Kcnip3, Calsenilin in Rattus norvegicus [Q9JM47]

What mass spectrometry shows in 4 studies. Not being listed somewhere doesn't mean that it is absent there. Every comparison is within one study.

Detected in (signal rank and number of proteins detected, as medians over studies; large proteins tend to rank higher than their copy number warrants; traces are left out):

spinal cord  rank 3800 of 7100 (1 study)
hippocampus  rank 5100 of 8500 (2 studies, 4700 to 5500)
frontal cortex  rank 4600 of 6700 (1 study)